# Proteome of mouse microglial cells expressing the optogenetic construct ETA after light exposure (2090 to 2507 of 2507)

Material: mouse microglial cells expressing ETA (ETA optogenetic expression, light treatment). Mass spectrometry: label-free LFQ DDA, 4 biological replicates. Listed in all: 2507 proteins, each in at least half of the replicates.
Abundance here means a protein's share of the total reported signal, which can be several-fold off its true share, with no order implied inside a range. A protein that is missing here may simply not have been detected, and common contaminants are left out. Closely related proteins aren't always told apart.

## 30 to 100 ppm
• Abcd4
• Abhd12
• Acot2
• Acy1
• Agpat5
• Aldh1l2
• Aldh7a1
• Ampd3
• Arfip1
• Arl3
• Armc6
• Asb6
• Atp5pf
• Aurka
• B4galnt1
• Bcs1l
• Capns1
• Cbr4
• Ccnb1
• Cd2ap
• Chd1
• Chd1l
• chETA
• Chmp2a
• Ckb
• Clpb
• Cmss1
• Cnot9
• Cog7
• Coil
• Cpd
• Cpsf1
• Csnk1a1
• Csnk1d/Csnk1e
• Ctcf
• Cybb
• Cyp27a1
• Dbr1
• Dctn1
• Ddx49
• Dera
• Dhcr7
• Dhx29
• Diaph1
• Dpp9
• Efl1
• Ercc3
• Espl1
• Etfdh
• Exoc4
• Exoc8
• Fam111a
• Fbxo22
• Fubp1
• Galnt6
• Gnl3l
• Golt1b
• Gpatch4
• Gpd1l
• Gtf2e1
• Gvin1
• H6pd
• Hax1
• Herc4
• Hexb
• Hmgcl
• Hmgn5
• Hnrnpul1
• Hs2st1
• Hsd17b7
• Htatsf1
• Ifitm3
• Inppl1
• Ints9
• Kif11
• Klc1
• Lancl1
• Lmnb2
• LRWD1
• Lsm1
• Lsp1
• Man1a2
• Man2a1
• Map7d1
• Mars2
• Mccc1
• Me2
• Mecp2
• Mettl13
• Mfap1b/Mfap1a
• Mgat2
• Mitd1
• Morf4l1
• Mrpl10
• Mrpl19
• Mrpl21
• Mrpl35
• Mrps22
• Mrps34
• Mtpap
• Mycbp2
• Myd88
• Nadk2
• Naf1
• Ncaph
• Ndufa12
• Nelfb
• Nelfcd
• Nmral1
• Nob1
• Npepl1
• Nudt21
• Numa1
• Ociad1
• Oga
• Ormdl2/Ormdl1
• Osbpl11
• Osgep
• Otud4
• Pafah2
• Pals2
• Paxbp1
• Pcyt1a/Pcyt1b
• Pgs1
• Phip
• Pigk
• Pik3r4
• Plk1
• Poglut2
• Pold1
• Pon2
• Ppip5k2
• Ppp1r7
• Ppp2r5e
• Prim2
• Prkaa1
• Prmt3
• Psen1
• Psme4
• Ptma
• Ptpmt1
• Ptpra
• Purb
• Pyhin1/Ifi214
• Rab32
• Rap1a
• Rcn2
• Riok2
• Rpa3
• Rps6ka1
• Saal1
• Scaf8
• Scp2
• Selenot
• Sf3a3
• Sfxn3
• Slc25a22
• Slco4a1
• Smarcad1
• Smpd4
• Snx3
• Spns1
• Srek1
• Stat6
• Stk24/Stk25/Stk26
• Stx7
• Tdp1
• Terf2
• Thoc1
• Timm23
• Timm9
• Tmsb4x
• Tnpo2
• Toe1
• Top2b
• Tor2a
• Tpd52
• Tpm4
• Tpr
• Trmt1l
• Txndc17
• Uba3
• Ube2n
• Ube2o
• Ube3a
• Ublcp1
• Upf2
• Urb1
• Vps18
• Vps33a
• Vps39
• Vps45
• Wapl
• Wdr11
• Wdr91
• Xab2
• Xpo4
• Yme1l1
• Yy1
• Znf148
• Znf512
• Zng1

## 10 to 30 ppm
• Aar2
• Acaa2
• Acat2
• Aco1
• Acsf3
• Adam10
• Adprs
• Ahcyl2
• Akr1e2
• Aldh3b1
• Anapc4
• Ano6
• Armc1
• Arrb1
• Atg2b
• Basp1
• Bcl2l13
• Capn1
• Cbl
• Ccdc137
• Cd28
• Cert1
• Chchd2
• Chd2
• Chd8/Chd6/Chd9/…
• Cnp
• Cpt2
• Cxxc1
• Dctn4
• Dhx8
• Dnaaf5
• Dnaja3
• Dock8
• Dolpp1
• Dpp7
• Dtd1
• Dtd2
• Eef1akmt1
• Emc8
• Epb41l5
• Ercc6l
• Exoc5
• Exosc5
• Faf1
• Fam114a2
• Farp1
• Fhod1
• Flad1
• Fn1
• Fnbp4
• Gak
• Galnt3
• Gbp3
• Glo1
• Golm1
• Gtf2f2
• Gtf3c1
• Gtf3c4
• Heatr5a
• Hexa
• Hmgcs1
• Hnrnpdl
• Hpf1
• Hsd17b8
• Idi1
• Ipo8
• Itpr1
• Kif3a
• Letm1
• Lig3
• Lima1
• Lipa
• Mfn1
• Mfn2
• Morc2a
• Mrpl24
• Mrps10
• mt-Co3
• Mtnd4
• Mtnd5
• Myo1f
• Naa35
• Nanp
• Ncapd3
• Ncapg2
• Ndufb10
• Ndufs7
• Nek9
• Nipsnap2
• Npc2
• Nsdhl
• Nsrp1
• Nufip2
• Nvl
• Opa1
• Osbpl9
• Parn
• Pcid2
• Pcyox1l
• Pdhx
• Pgls
• Pgm3
• Piezo1
• Pogz
• Polr2e
• Pop4
• Ppil2
• Ppil4
• Ppp1r10
• Ppp1r12a
• Ppp4r2
• Ppp6r1
• Ppwd1
• Prim1
• Psap
• Ptgr2
• Ptgs2
• Ptpn2
• Ptpre
• Qtrt2
• Radx
• Rap2c
• Rassf4
• Rbbp5
• Rbbp6
• Rbm34
• Rbm5
• Rcl1
• Reep4
• Rel
• Ripk1
• Rnf20
• Rrp7a
• RtcA
• RTRAF
• Rufy1
• Rwdd1
• Sar1a
• Sars2
• Scyl2
• Sf3b4
• Sgta
• Sin3a
• Slc25a32
• Slc27a4
• Slc6a6
• Smap
• Smarcc1
• Snrpb2
• Sntb2
• Snx9
• Spats2
• Spg21
• Sptlc1
• Sting1
• Sts
• Stx4
• Sun1
• Supv3l1
• Surf2
• Synj1
• Tanc1
• Taok3
• Tbc1d13
• Tmbim6
• Tmlhe
• Tmx4
• Tor1a
• Trappc5
• Trim56
• Trmt5
• Trrap
• Tyw1
• Ufd1
• Ugdh
• Ugt1a6
• Uimc1
• Unc93b1
• Urod
• Usp16
• Usp48
• Vamp4
• Vps50
• Vps52
• Vps53
• Vrk2
• Wdr48
• Wdr7
• Wnk1
• Wwp2/Itch/Wwp1
• Ythdc2
• Zc3hc1
• Znf638
• Zyg11b

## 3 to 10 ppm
• Akap1
• Akap10
• Chm
• Cyb5a
• Fbxo38
• L2hgdh
• Lcp2
• Mrpl47
• Nhsl3
• Nucks1
• Plgrkt
• Polr3c
• Pum2
• Rasal3
• Shc1/Shc3
• Stoml2
• Tbc1d5
• Telo2
• Tiam2
• Trabd
• Ttf2
• Ubr2